## Bacteroides thetaiotaomicron BT_0458 – Beta-mannosidase

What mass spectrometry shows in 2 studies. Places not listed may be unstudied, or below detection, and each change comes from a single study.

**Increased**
- egg-white protein vs glucose as sole carbon source — Bacteroides thetaiotaomicron VPI-5482 cultures in minimal medium — 6.9x (n=3)
- mucin vs glucose as sole carbon source — Bacteroides thetaiotaomicron VPI-5482 cultures in minimal medium — 7x (n=3)
- soy protein vs glucose as sole carbon source — Bacteroides thetaiotaomicron VPI-5482 cultures in minimal medium — 4.6x (n=3)
- egg-white protein vs yeast protein as sole carbon source — Bacteroides thetaiotaomicron VPI-5482 cultures in minimal medium — 2.3x (n=4)
- rokA (glucokinase) deletion vs wild type — whole cells of Bacteroides thetaiotaomicron VPI-5482 — 2x (n=5)
- rokA deletion in ppGpp0 background vs ppGpp0 alone — whole cells of Bacteroides thetaiotaomicron VPI-5482 — 3x (n=6)

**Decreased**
- BT1221 (G6PDH) deletion vs wild type — whole cells of Bacteroides thetaiotaomicron VPI-5482 — 1.6x (n=6)